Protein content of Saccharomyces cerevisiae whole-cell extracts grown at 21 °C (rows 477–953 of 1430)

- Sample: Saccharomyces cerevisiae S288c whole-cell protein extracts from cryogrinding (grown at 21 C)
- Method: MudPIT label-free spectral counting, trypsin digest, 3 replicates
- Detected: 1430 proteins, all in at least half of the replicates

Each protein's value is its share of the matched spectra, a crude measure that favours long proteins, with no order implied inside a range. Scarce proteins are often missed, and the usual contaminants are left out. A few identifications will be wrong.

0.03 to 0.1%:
APT1 (Adenine phosphoribosyltransferase 1) [P49435]; BGL2 (Glucan 1,3-beta-glucosidase) [P15703]; CPR3 (Peptidyl-prolyl cis-trans isomerase C, mitochondrial) [P25719]; DBP5 (ATP-dependent RNA helicase DBP5) [P20449]; DEF1 (RNA polymerase II degradation factor 1) [P35732]; HAM1 (Inosine triphosphate pyrophosphatase) [P47119]; IDH1 (Isocitrate dehydrogenase [NAD] subunit 1, mitochondrial) [P28834]; IDI1 (Isopentenyl-diphosphate delta-isomerase) [P15496]; KGD1 (2-oxoglutarate dehydrogenase, mitochondrial) [P20967]; MBF1 (Multiprotein-bridging factor 1) [O14467]; MDY2 (Ubiquitin-like protein MDY2) [Q12285]; MIS1 (C-1-tetrahydrofolate synthase, mitochondrial) [P09440]; NET1 (Nucleolar protein NET1) [P47035]; NFU1 (NifU-like protein, mitochondrial) [P32860]; NUM1 (Nuclear migration protein NUM1) [Q00402]; OLE1 (Acyl-CoA desaturase 1) [P21147]; RPN2 (26S proteasome regulatory subunit RPN2) [P32565]; RVB1 (RuvB-like protein 1) [Q03940]; SAM4 (Homocysteine S-methyltransferase 2) [Q08985].
UBP1 (Ubiquitin carboxyl-terminal hydrolase 1) [P25037]; URA4 (Dihydroorotase) [P20051]; YKE2 (Prefoldin subunit 6) [P52553].

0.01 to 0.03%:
AAP1 (Alanine/arginine aminopeptidase) [P37898]; ABP140 (tRNA(Thr) (cytosine(32)-N(3))-methyltransferase) [Q08641]; ACO2 (Homocitrate dehydratase, mitochondrial) [P39533]; ACP1 (Acyl carrier protein, mitochondrial) [P32463]; ADE16 (Bifunctional purine biosynthesis protein ADE16) [P54113]; AIM9 (Altered inheritance of mitochondria protein 9, mitochondrial) [P40053]; AKR1 (Palmitoyltransferase AKR1) [P39010]; ALD5 (Aldehyde dehydrogenase 5, mitochondrial) [P40047]; ALT1 (Alanine aminotransferase, mitochondrial) [P52893]; AOS1 (DNA damage tolerance protein RHC31) [Q06624]; APD1 (Actin patches distal protein 1) [P38281].
APE1 (Vacuolar aminopeptidase 1) [P14904]; APE4 (Aspartyl aminopeptidase 4) [P38821]; APN1 (Apurinic-apyrimidinic endonuclease 1) [P22936]; ARC15 (Actin-related protein 2/3 complex subunit 5) [P40518]; ARC18 (Actin-related protein 2/3 complex subunit 3) [Q05933]; ARI1 (NADPH-dependent aldehyde reductase ARI1) [P53111]; ARL1 (ADP-ribosylation factor-like protein 1) [P38116]; ARO7 (Chorismate mutase) [P32178]; ARP2 (Actin-related protein 2) [P32381]; ARP3 (Actin-related protein 3) [P47117]; ARP5 (Actin-related protein 5) [P53946].
ARX1 (Probable metalloprotease ARX1) [Q03862]; ATP3 (ATP synthase subunit gamma, mitochondrial) [P38077]; ATP4 (ATP synthase subunit 4, mitochondrial) [P05626]; ATP7 (ATP synthase subunit d, mitochondrial) [P30902]; AYR1 (NADPH-dependent 1-acyldihydroxyacetone phosphate reductase) [P40471]; BAT2 (Branched-chain-amino-acid aminotransferase, cytosolic) [P47176]; BBC1 (Myosin tail region-interacting protein MTI1) [P47068]; BCP1 (Protein BCP1) [Q06338]; BCY1 (cAMP-dependent protein kinase regulatory subunit) [P07278]; BEM2 (GTPase-activating protein BEM2/IPL2) [P39960]; BNA1 (3-hydroxyanthranilate 3,4-dioxygenase) [P47096].
BNA3 (Probable kynurenine--oxoglutarate transaminase BNA3) [P47039]; BRE1 (E3 ubiquitin-protein ligase BRE1) [Q07457]; BZZ1 (Protein BZZ1) [P38822]; CAJ1 (Protein CAJ1) [P39101]; CAR1 (Arginase) [P00812]; CBF1 (Centromere-binding protein 1) [P17106]; CBP6 (Cytochrome B pre-mRNA-processing protein 6) [P07253]; CBR1 (NADH-cytochrome b5 reductase 1) [P38626]; CCA1 (CCA tRNA nucleotidyltransferase, mitochondrial) [P21269]; CDC10 (Cell division control protein 10) [P25342]; CDC12 (Cell division control protein 12) [P32468].
CDC3 (Cell division control protein 3) [P32457]; CDC39 (General negative regulator of transcription subunit 1) [P25655]; CDC53 (Cell division control protein 53) [Q12018]; CHD1 (Chromo domain-containing protein 1) [P32657]; CHO2 (Phosphatidylethanolamine N-methyltransferase) [P05374]; CHS3 (Chitin synthase 3) [P29465]; CIR1 (Probable electron transfer flavoprotein subunit beta) [P42940]; CIT1 (Citrate synthase, mitochondrial) [P00890]; CKA2 (Casein kinase II subunit alpha') [P19454]; CMD1 (Calmodulin) [P06787]; CMP2 (Serine/threonine-protein phosphatase 2B catalytic subunit A2) [P14747].
CNS1 (Hsp70/Hsp90 co-chaperone CNS1) [P33313]; COQ1 (Hexaprenyl pyrophosphate synthase, mitochondrial) [P18900]; COQ5 (2-methoxy-6-polyprenyl-1,4-benzoquinol methylase, mitochondrial) [P49017]; COX6 (Cytochrome c oxidase subunit 6, mitochondrial) [P00427]; CPR5 (Peptidyl-prolyl cis-trans isomerase D) [P35176]; CPS1 (Carboxypeptidase S) [P27614]; CSR1 (Phosphatidylinositol transfer protein CSR1) [Q06705]; CTR9 (RNA polymerase-associated protein CTR9) [P89105]; CWH41 (Mannosyl-oligosaccharide glucosidase) [P53008]; DBP10 (ATP-dependent RNA helicase DBP10) [Q12389]; DDR48 (Stress protein DDR48) [P18899].
DJP1 (DnaJ-like protein 1) [P40564]; DNM1 (Dynamin-related protein DNM1) [P54861]; DRE2 (Fe-S cluster assembly protein DRE2) [P36152]; DRS1 (ATP-dependent RNA helicase DRS1) [P32892]; DSK2 (Ubiquitin domain-containing protein DSK2) [P48510]; DST1 (Transcription elongation factor S-II) [P07273]; EAP1 (Protein EAP1) [P36041]; EBP2 (rRNA-processing protein EBP2) [P36049]; ECM16 (Probable ATP-dependent RNA helicase DHR1) [Q04217]; ECM33 (Cell wall protein ECM33) [P38248]; EFM4 (Protein-lysine N-methyltransferase EFM4) [P40516].
EHT1 (Medium-chain fatty acid ethyl ester synthase/esterase 2) [P38295]; EIS1 (Eisosome protein 1) [Q05050]; ELO3 (Fatty acid elongase 3) [P40319]; ELP4 (Elongator complex protein 4) [Q02884]; EMI2 (Putative glucokinase-2) [Q04409]; EMP47 (Protein EMP47) [P43555]; END3 (Actin cytoskeleton-regulatory complex protein END3) [P39013]; ENP1 (Essential nuclear protein 1) [P38333]; ENT5 (Epsin-5) [Q03769]; ERG1 (Squalene epoxidase ERG1) [P32476]; ERG4 (Delta(24(24(1)))-sterol reductase ERG4) [P25340].
ERG5 (C-22 sterol desaturase ERG5) [P54781]; ERG8 (Phosphomevalonate kinase) [P24521]; ERG9 (Squalene synthase ERG9) [P29704]; ERO1 (Endoplasmic oxidoreductin-1) [Q03103]; ERV25 (Endoplasmic reticulum vesicle protein 25) [P54837]; ESF1 (Pre-rRNA-processing protein ESF1) [Q06344]; ETT1 (Enhancer of translation termination 1) [Q08421]; EUG1 (Protein disulfide-isomerase EUG1) [P32474]; EXG1 (Glucan 1,3-beta-glucosidase I/II) [P23776]; FCY1 (Cytosine deaminase) [Q12178]; FES1 (Hsp70 nucleotide exchange factor FES1) [P38260].
FPR2 (Peptidyl-prolyl cis-trans isomerase FPR2) [P32472]; FPR4 (FK506-binding protein 4) [Q06205]; FSF1 (Sideroflexin FSF1) [Q12029]; GAR1 (H/ACA ribonucleoprotein complex subunit GAR1) [P28007]; GAS3 (Probable 1,3-beta-glucanosyltransferase GAS3) [Q03655]; GCD2 (Translation initiation factor eIF2B subunit delta) [P12754]; GCN3 (Translation initiation factor eIF2B subunit alpha) [P14741]; GCS1 (ADP-ribosylation factor GTPase-activating protein GCS1) [P35197]; GCV3 (Glycine cleavage system H protein, mitochondrial) [P39726]; GCY1 (Glycerol 2-dehydrogenase (NADP(+))) [P14065]; GDA1 (Guanosine-diphosphatase) [P32621].
GDI1 (Rab GDP-dissociation inhibitor) [P39958]; GET4 (Golgi to ER traffic protein 4) [Q12125]; GGA2 (ADP-ribosylation factor-binding protein GGA2) [P38817]; GGC1 (Mitochondrial GTP/GDP carrier protein 1) [P38988]; GIM5 (Prefoldin subunit 5) [Q04493]; GIN4 (Serine/threonine-protein kinase GIN4) [Q12263]; GLC7 (Serine/threonine-protein phosphatase PP1-2) [P32598]; GLO1 (Glyoxalase I) [P50107]; GLO3 (ADP-ribosylation factor GTPase-activating protein GLO3) [P38682]; GLR1 (Glutathione reductase) [P41921]; GPD2 (Glycerol-3-phosphate dehydrogenase [NAD(+)] 2, mitochondrial) [P41911].
GPH1 (Glycogen phosphorylase) [P06738]; GPP2 (Glycerol-1-phosphate phosphohydrolase 2) [P40106]; GPX2 (Glutathione peroxidase-like peroxiredoxin 2) [P38143]; GRE3 (NADPH-dependent aldose reductase GRE3) [P38715]; GRX1 (Glutaredoxin-1) [P25373]; GRX3 (Monothiol glutaredoxin-3) [Q03835]; GRX5 (Monothiol glutaredoxin-5, mitochondrial) [Q02784]; GSF2 (Glucose-signaling factor 2) [Q04697]; HEK2 (Heterogeneous nuclear rnp K-like protein 2) [P38199]; HEM12 (Uroporphyrinogen decarboxylase) [P32347]; HEM2 (Delta-aminolevulinic acid dehydratase) [P05373].
HHO1 (Histone H1) [P53551]; HIS7 (Imidazole glycerol phosphate synthase hisHF) [P33734]; HMO1 (High mobility group protein 1) [Q03973]; HMT1 (Protein arginine N-methyltransferase 1) [P38074]; HOM3 (Aspartokinase) [P10869]; HRI1 (Protein HRI1) [Q05905]; HSP10 (10 kDa heat shock protein, mitochondrial) [P38910]; HSP26 (Heat shock protein 26) [P15992]; HSP31 (Glutathione-independent glyoxalase HSP31) [Q04432]; HSP42 (Heat shock protein 42) [Q12329]; HSP82 (ATP-dependent molecular chaperone HSP82) [P02829].
HTZ1 (Histone H2A.Z) [Q12692]; HXT2 (High-affinity glucose transporter HXT2) [P23585]; HXT7 (High-affinity hexose transporter HXT7) [P39004]; IDH2 (Isocitrate dehydrogenase [NAD] subunit 2, mitochondrial) [P28241]; IFA38 (Very-long-chain 3-oxoacyl-CoA reductase) [P38286]; IKI3 (Elongator complex protein 1) [Q06706]; ILV1 (Threonine dehydratase, mitochondrial) [P00927]; ILV6 (Acetolactate synthase small subunit, mitochondrial) [P25605]; IMD2 (Inosine-5'-monophosphate dehydrogenase 2) [P38697]; IMH1 (Golgin IMH1) [Q06704]; IRC22 (Increased recombination centers protein 22) [P40006].
IST2 (Increased sodium tolerance protein 2) [P38250]; ISW1 (ISWI chromatin-remodeling complex ATPase ISW1) [P38144]; KGD2 (Dihydrolipoyllysine-residue succinyltransferase component of 2-oxoglutarate dehydrogenase complex, mitochondrial) [P19262]; KRE2 (Glycolipid 2-alpha-mannosyltransferase) [P27809]; KRE33 (RNA cytidine acetyltransferase) [P53914]; KRR1 (KRR1 small subunit processome component) [P25586]; LAP2 (Leucine aminopeptidase 2) [Q10740]; LAP3 (Cysteine proteinase 1, mitochondrial) [Q01532]; LCB1 (Serine palmitoyltransferase 1) [P25045]; LEO1 (RNA polymerase-associated protein LEO1) [P38439]; LEU9 (2-isopropylmalate synthase 2, mitochondrial) [Q12166].
LHS1 (Heat shock protein 70 homolog LHS1) [P36016]; LSB1 (LAS seventeen-binding protein 1) [P53281]; LSG1 (Large subunit GTPase 1) [P53145]; LTP1 (Low molecular weight phosphotyrosine protein phosphatase) [P40347]; LTV1 (Protein LTV1) [P34078]; LYS12 (Homoisocitrate dehydrogenase, mitochondrial) [P40495]; LYS2 (L-2-aminoadipate reductase) [P07702]; LYS4 (Homoaconitase, mitochondrial) [P49367]; MAM33 (Mitochondrial acidic protein MAM33) [P40513]; MAS1 (Mitochondrial-processing peptidase subunit beta) [P10507]; MCA1 (Metacaspase-1) [Q08601].
MCK1 (Protein kinase MCK1) [P21965]; MCM3 (DNA replication licensing factor MCM3) [P24279]; MCR1 (NADH-cytochrome b5 reductase 2) [P36060]; MEU1 (S-methyl-5'-thioadenosine phosphorylase) [Q07938]; MGE1 (GrpE protein homolog, mitochondrial) [P38523]; MIC60 (MICOS complex subunit MIC60) [P36112]; MLP1 (Protein MLP1) [Q02455]; MLP2 (Protein MLP2) [P40457]; MMF1 (Protein MMF1, mitochondrial) [P40185]; MMS2 (Ubiquitin-conjugating enzyme variant MMS2) [P53152]; MNN2 (Alpha-1,2-mannosyltransferase MNN2) [P38069].
MPP10 (U3 small nucleolar RNA-associated protein MPP10) [P47083]; MRD1 (Multiple RNA-binding domain-containing protein 1) [Q06106]; MRI1 (Methylthioribose-1-phosphate isomerase) [Q06489]; MSC7 (Putative aldehyde dehydrogenase-like protein YHR039C) [P38694]; MTC1 (Maintenance of telomere capping protein 1) [P47018]; MTD1 (Methylenetetrahydrofolate dehydrogenase [NAD(+)]) [Q02046]; MVD1 (Diphosphomevalonate decarboxylase) [P32377]; MYO2 (Myosin-2) [P19524]; MYO5 (Myosin-5) [Q04439]; NAB3 (Nuclear polyadenylated RNA-binding protein 3) [P38996]; NAF1 (H/ACA ribonucleoprotein complex non-core subunit NAF1) [P53919].
NDE1 (External NADH-ubiquinone oxidoreductase 1, mitochondrial) [P40215]; NHP2 (H/ACA ribonucleoprotein complex subunit NHP2) [P32495]; NHP6A (Non-histone chromosomal protein 6A) [P11632]; NHP6B (Non-histone chromosomal protein 6B) [P11633]; NIF3 (NGG1-interacting factor 3) [P53081]; NIP7 (60S ribosome subunit biogenesis protein NIP7) [Q08962]; NMD3 (60S ribosomal export protein NMD3) [P38861]; NMT1 (Glycylpeptide N-tetradecanoyltransferase) [P14743]; NOG2 (Nucleolar GTP-binding protein 2) [P53742]; NOP10 (H/ACA ribonucleoprotein complex subunit NOP10) [Q6Q547]; NOP12 (Nucleolar protein 12) [Q08208].
NOP13 (Nucleolar protein 13) [P53883]; NOP14 (Nucleolar complex protein 14) [Q99207]; NOP15 (Ribosome biogenesis protein 15) [P53927]; NOP16 (Nucleolar protein 16) [P40007]; NOP2 (25S rRNA (cytosine(2870)-C(5))-methyltransferase) [P40991]; NOP53 (Ribosome biogenesis protein NOP53) [Q12080]; NOP6 (Nucleolar protein 6) [Q07623]; NOT3 (General negative regulator of transcription subunit 3) [P06102]; NPL6 (Chromatin structure-remodeling complex subunit RSC7) [P32832]; NPT1 (Nicotinate phosphoribosyltransferase) [P39683]; NP_009612.1 (17-beta-hydroxysteroid dehydrogenase-like protein).
NP_009767.1 (bifunctional urea carboxylase/allophanate hydrolase); NP_011272.1 (hypothetical protein YGL242C); NP_013517.1; NP_013790.1; NP_014291.1 (hypothetical protein YNL108C); NP_116671.1 (hypothetical protein YFR016C); NUP100 (Nucleoporin NUP100/NSP100) [Q02629]; NUP145 (Nucleoporin NUP145) [P49687]; PAF1 (RNA polymerase II-associated protein 1) [P38351]; PAM18 (Mitochondrial import inner membrane translocase subunit TIM14) [Q07914]; PAN1 (Actin cytoskeleton-regulatory complex protein PAN1) [P32521].
PAR32 (Protein PAR32) [Q12515]; PBI2 (Protease B inhibitor 2) [P0CT04]; PDB1 (Pyruvate dehydrogenase E1 component subunit beta, mitochondrial) [P32473]; PDC5 (Pyruvate decarboxylase isozyme 2) [P16467]; PDR16 (Phosphatidylinositol transfer protein PDR16) [P53860]; PDX3 (Pyridoxamine 5'-phosphate oxidase) [P38075]; PEP4 (Saccharopepsin) [P07267]; PGA3 (Plasma membrane-associated coenzyme Q6 reductase PGA3) [Q12746]; PGM1 (Phosphoglucomutase 1) [P33401]; PHB1 (Prohibitin-1) [P40961]; PHO11 (Acid phosphatase PHO11) [P35842].
PHO91 (Low-affinity phosphate transporter PHO91) [P27514]; PIM1 (Lon protease homolog, mitochondrial) [P36775]; PIN3 ([PSI+] inducibility protein 3) [Q06449]; PIN4 (RNA-binding protein PIN4) [P34217]; PMT1 (Dolichyl-phosphate-mannose--protein mannosyltransferase 1) [P33775]; PNP1 (Purine nucleoside phosphorylase) [Q05788]; POB3 (FACT complex subunit POB3) [Q04636]; POL30 (Proliferating cell nuclear antigen) [P15873]; PPT1 (Serine/threonine-protein phosphatase T) [P53043]; PRD1 (Saccharolysin) [P25375]; PRE1 (Proteasome subunit beta type-4) [P22141].
PRE10 (Probable proteasome subunit alpha type-7) [P21242]; PRE4 (Proteasome subunit beta type-7) [P30657]; PRE5 (Proteasome subunit alpha type-6) [P40302]; PRE7 (Proteasome subunit beta type-6) [P23724]; PRE8 (Proteasome subunit alpha type-2) [P23639]; PRE9 (Proteasome subunit alpha type-3) [P23638]; PRO1 (Glutamate 5-kinase) [P32264]; PRO3 (Pyrroline-5-carboxylate reductase) [P32263]; PRP43 (Pre-mRNA-splicing factor ATP-dependent RNA helicase PRP43) [P53131]; PRS3 (Ribose-phosphate pyrophosphokinase 3) [P38689]; PRS5 (Ribose-phosphate pyrophosphokinase 5) [Q12265].
PSE1 (Importin subunit beta-3) [P32337]; PTC2 (Protein phosphatase 2C homolog 2) [P39966]; PUF6 (Pumilio homology domain family member 6) [Q04373]; PUS1 (tRNA pseudouridine synthase 1) [Q12211]; PUS7 (Multisubstrate pseudouridine synthase 7) [Q08647]; PUT2 (Delta-1-pyrroline-5-carboxylate dehydrogenase, mitochondrial) [P07275]; PWP1 (Periodic tryptophan protein 1) [P21304]; PYC1 (Pyruvate carboxylase 1) [P11154]; QCR7 (Cytochrome b-c1 complex subunit 7, mitochondrial) [P00128]; QRI1 (UDP-N-acetylglucosamine pyrophosphorylase) [P43123]; RBG2 (Ribosome-interacting GTPase 2) [P53295].
RBL2 (Tubulin-specific chaperone A) [P48606]; RDL2 (Thiosulfate sulfurtransferase RDL2, mitochondrial) [Q08742]; REB1 (DNA-binding protein REB1) [P21538]; REG1 (Resistance to glucose repression protein 1) [Q00816]; RFA1 (Replication factor A protein 1) [P22336]; RKI1 (Ribose-5-phosphate isomerase) [Q12189]; RLI1 (Translation initiation factor RLI1) [Q03195]; RLP7 (Ribosome biogenesis protein RLP7) [P40693]; RNA1 (Ran GTPase-activating protein 1) [P11745]; RNR1 (Ribonucleoside-diphosphate reductase large chain 1) [P21524]; RPA135 (DNA-directed RNA polymerase I subunit RPA135) [P22138].
RPA49 (DNA-directed RNA polymerase I subunit RPA49) [Q01080]; RPB10 (DNA-directed RNA polymerases I, II, and III subunit RPABC5) [P22139]; RPB5 (DNA-directed RNA polymerases I, II, and III subunit RPABC1) [P20434]; RPC19 (DNA-directed RNA polymerases I and III subunit RPAC2) [P28000]; RPC37 (DNA-directed RNA polymerase III subunit RPC5) [P36121]; RPC40 (DNA-directed RNA polymerases I and III subunit RPAC1) [P07703]; RPC53 (DNA-directed RNA polymerase III subunit RPC4) [P25441]; RPF2 (Ribosome biogenesis protein RPF2) [P36160]; RPL13B (Large ribosomal subunit protein eL13B) [P40212]; RPL22A (Large ribosomal subunit protein eL22A) [P05749]; RPL26A (Large ribosomal subunit protein uL24A) [P05743].
RPL33A (Large ribosomal subunit protein eL33A) [P05744]; RPL33B (Large ribosomal subunit protein eL33B) [P41056]; RPL36A (Large ribosomal subunit protein eL36A) [P05745]; RPL36B (Large ribosomal subunit protein eL36B) [O14455]; RPL42A (Large ribosomal subunit protein eL42A) [P0CX27]; RPL43A (Large ribosomal subunit protein eL43A) [P0CX25]; RPN10 (26S proteasome regulatory subunit RPN10) [P38886]; RPN11 (Ubiquitin carboxyl-terminal hydrolase RPN11) [P43588]; RPN6 (26S proteasome regulatory subunit RPN6) [Q12377]; RPN7 (26S proteasome regulatory subunit RPN7) [Q06103]; RPN9 (26S proteasome regulatory subunit RPN9) [Q04062].
RPO21 (DNA-directed RNA polymerase II subunit RPB1) [P04050]; RPS1A (Small ribosomal subunit protein eS1A) [P33442]; RPS26A (Small ribosomal subunit protein eS26A) [P39938]; RPS26B (Small ribosomal subunit protein eS26B) [P39939]; RPS27B/RPS27A (Small ribosomal subunit protein eS27B) [P38711]; RPS29B (Small ribosomal subunit protein uS14B) [P41058]; RPS30B (Small ribosomal subunit protein eS30B) [P0CX34]; RPT1 (26S proteasome regulatory subunit 7 homolog) [P33299]; RPT2 (26S proteasome regulatory subunit 4 homolog) [P40327]; RPT4 (26S proteasome subunit RPT4) [P53549]; RPT6 (26S proteasome regulatory subunit 8 homolog) [Q01939].
RRB1 (Ribosome assembly protein RRB1) [Q04225]; RRP3 (ATP-dependent rRNA helicase RRP3) [P38712]; RRP6 (Exosome complex exonuclease RRP6) [Q12149]; RRS1 (Regulator of ribosome biosynthesis) [Q08746]; RRT14 (Regulator of rDNA transcription protein 14) [P40470]; RSA3 (Ribosome assembly protein 3) [Q05942]; RSN1 (Uncharacterized protein RSN1) [Q03516]; RSP5 (E3 ubiquitin-protein ligase RSP5) [P39940]; RTN1 (Reticulon-like protein 1) [Q04947]; RUD3 (GRIP domain-containing protein RUD3) [Q12234]; RVB2 (RuvB-like protein 2) [Q12464].
RVS167 (Reduced viability upon starvation protein 167) [P39743]; SAC1 (Phosphatidylinositol-3-phosphatase SAC1) [P32368]; SAM2 (S-adenosylmethionine synthase 2) [P19358]; SAS10 (Something about silencing protein 10) [Q12136]; SBA1 (Co-chaperone protein SBA1) [P28707]; SCL1 (Proteasome subunit alpha type-1) [P21243]; SCS2 (Vesicle-associated membrane protein-associated protein SCS2) [P40075]; SCS7 (Ceramide very long chain fatty acid hydroxylase SCS7) [Q03529]; SCW4 (Probable family 17 glucosidase SCW4) [P53334]; SDA1 (Protein SDA1) [P53313]; SDS22 (Protein phosphatase 1 regulatory subunit SDS22) [P36047].
SEC13 (Protein transport protein SEC13) [Q04491]; SEC18 (Vesicular-fusion protein SEC18) [P18759]; SEC23 (Protein transport protein SEC23) [P15303]; SEC24 (Protein transport protein SEC24) [P40482]; SEC26 (Coatomer subunit beta) [P41810]; SEC27 (Coatomer subunit beta') [P41811]; SEC4 (Ras-related protein SEC4) [P07560]; SEC63 (Protein translocation protein SEC63) [P14906]; SEC7 (ADP-ribosylation factor guanine nucleotide-exchange factor SEC7) [P11075]; SEC72 (Translocation protein SEC72) [P39742]; SEC8 (Exocyst complex component SEC8) [P32855].
SED5 (Integral membrane protein SED5) [Q01590]; SEY1 (Protein SEY1) [Q99287]; SFA1 (S-(hydroxymethyl)glutathione dehydrogenase) [P32771]; SFB3 (SED5-binding protein 3) [P38810]; SFH5 (Phosphatidylinositol transfer protein SFH5) [P47008]; SFM1 (Protein arginine N-methyltransferase SFM1) [Q12314]; SGD1 (Suppressor of glycerol defect protein 1) [Q06132]; SHB17 (Sedoheptulose 1,7-bisphosphatase) [P36136]; SHE3 (SWI5-dependent HO expression protein 3) [P38272]; SHP1 (UBX domain-containing protein 1) [P34223]; SHS1 (Seventh homolog of septin 1) [Q07657].
SIL1 (Nucleotide exchange factor SIL1) [Q08199]; SIN3 (Transcriptional regulatory protein SIN3) [P22579]; SKI3 (Superkiller protein 3) [P17883]; SKP1 (Suppressor of kinetochore protein 1) [P52286]; SLA1 (Actin cytoskeleton-regulatory complex protein SLA1) [P32790]; SLA2 (Protein SLA2) [P33338]; SLY1 (Protein SLY1) [P22213]; SNQ2 (Protein SNQ2) [P32568]; SPN1 (Transcription factor SPN1) [Q06505]; SPT16 (FACT complex subunit SPT16) [P32558]; SPT4 (Transcription elongation factor SPT4) [P32914].
SPT5 (Transcription elongation factor SPT5) [P27692]; SPT6 (Transcription elongation factor SPT6) [P23615]; SRP1 (Importin subunit alpha) [Q02821]; SRP54 (Signal recognition particle subunit SRP54) [P20424]; SRP68 (Signal recognition particle subunit SRP68) [P38687]; SSA4 (Heat shock protein SSA4) [P22202]; SSB2 (Ribosome-associated molecular chaperone SSB2) [P40150]; SSD1 (Protein SSD1) [P24276]; SSF2/SSF1 (Ribosome biogenesis protein SSF2) [Q12153]; SSO1 (Protein SSO1) [P32867]; SSO2 (Protein SSO2) [P39926].
STE20 (Serine/threonine-protein kinase STE20) [Q03497]; STE23 (A-factor-processing enzyme) [Q06010]; STH1 (Nuclear protein STH1/NPS1) [P32597]; STT3 (Dolichyl-diphosphooligosaccharide--protein glycosyltransferase subunit STT3) [P39007]; SUI1 (Eukaryotic translation initiation factor eIF-1) [P32911]; SUI3 (Eukaryotic translation initiation factor 2 subunit beta) [P09064]; SUP45 (Eukaryotic peptide chain release factor subunit 1) [P12385]; SUR2 (Sphingolipid C4-hydroxylase SUR2) [P38992]; SVF1 (Ceramide-binding protein SVF1) [Q05515]; SWA2 (Auxilin-like clathrin uncoating factor SWA2) [Q06677]; TAF10 (SAGA complex/transcription factor TFIID complex subunit TAF10) [Q12030].
TAF14 (Transcription initiation factor TFIID subunit 14) [P35189]; TCB1 (Tricalbin-1) [Q12466]; TCD1 (tRNA threonylcarbamoyladenosine dehydratase 1) [P38756]; TFG1 (Transcription initiation factor IIF subunit alpha) [P41895]; TIF11 (Eukaryotic translation initiation factor 1A) [P38912]; TIM44 (Mitochondrial import inner membrane translocase subunit TIM44) [Q01852]; TIM50 (Mitochondrial import inner membrane translocase subunit TIM50) [Q02776]; TMA108 (Protein TMA108) [P40462]; TMA22 (Translation machinery-associated protein 22) [P47089]; TMA7 (Translation machinery-associated protein 7) [Q3E764]; TOA2 (Transcription initiation factor IIA subunit 2) [P32774].
TOM1 (E3 ubiquitin-protein ligase TOM1) [Q03280]; TOM20 (Mitochondrial import receptor subunit TOM20) [P35180]; TOM22 (Mitochondrial import receptor subunit TOM22) [P49334]; TOM5 (Mitochondrial import receptor subunit TOM5) [P80967]; TOP2 (DNA topoisomerase 2) [P06786]; TPA1 (Prolyl 3,4-dihydroxylase TPA1) [P40032]; TPM2 (Tropomyosin-2) [P40414]; TPS1 (Alpha,alpha-trehalose-phosphate synthase [UDP-forming] 56 kDa subunit) [Q00764]; TPS2 (Trehalose-phosphatase) [P31688]; TRM1 (tRNA (guanine(26)-N(2))-dimethyltransferase, mitochondrial) [P15565]; TRM2 (tRNA (uracil(54)-C(5))-methyltransferase) [P33753].
TRP3 (Multifunctional tryptophan biosynthesis protein) [P00937]; TSR4 (20S rRNA accumulation protein 4) [P25040]; TUM1 (Thiosulfate sulfurtransferase TUM1) [Q08686]; TUP1 (General transcriptional corepressor TUP1) [P16649]; TY2B-B/TY2B-C/TY2B-DR1/… (Transposon Ty2-B Gag-Pol polyprotein) [Q12491]; UBP3 (Ubiquitin carboxyl-terminal hydrolase 3) [Q01477]; UBP6 (Ubiquitin carboxyl-terminal hydrolase 6) [P43593]; UFD2 (E4 ubiquitin-protein ligase UFD2) [P54860]; URA8 (CTP synthase 2) [P38627]; URB1 (Nucleolar pre-ribosomal-associated protein 1) [P34241]; UTP10 (U3 small nucleolar RNA-associated protein 10) [P42945].
UTP14 (U3 small nucleolar RNA-associated protein 14) [Q04500]; UTP20 (U3 small nucleolar RNA-associated protein 20) [P35194]; VAC8 (Vacuolar protein 8) [P39968]; VIP1 (Inositol hexakisphosphate and diphosphoinositol-pentakisphosphate kinase) [Q06685]; VPS21 (Vacuolar protein sorting-associated protein 21) [P36017]; VPS4 (Vacuolar protein sorting-associated protein 4) [P52917]; VPS74 (Vacuolar protein sorting-associated protein 74) [Q06385]; VTC3 (Vacuolar transporter chaperone 3 complex subunit 3) [Q02725]; WBP1 (Dolichyl-diphosphooligosaccharide--protein glycosyltransferase subunit WBP1) [P33767]; YAR1 (Ankyrin repeat-containing protein YAR1) [P46683]; YBL036C (Pyridoxal phosphate homeostasis protein) [P38197].
YCF1 (Metal resistance protein YCF1) [P39109]; YDR476C (Uncharacterized protein YDR476C) [Q03362]; YFR006W (Uncharacterized peptidase YFR006W) [P43590]; YGR054W (Eukaryotic translation initiation factor 2A) [P53235]; YGR130C (Uncharacterized protein YGR130C) [P53278]; YGR210C (Uncharacterized GTP-binding protein YGR210C) [P42942]; YIP3 (Prenylated Rab acceptor 1) [P53633]; YKR018C (IML2-like protein YKR018C) [P36114]; YKT6 (Synaptobrevin homolog YKT6) [P36015]; YLH47 (LETM1 domain-containing protein YLH47, mitochondrial) [Q06493]; YOP1 (Protein YOP1) [Q12402].
YOR283W (Broad-specificity phosphatase YOR283W) [Q12040]; YPR148C (Uncharacterized protein YPR148C) [Q06523]; YRA1 (RNA annealing protein YRA1) [Q12159]; ZPR1 (Zinc finger chaperone ZPR1) [P53303].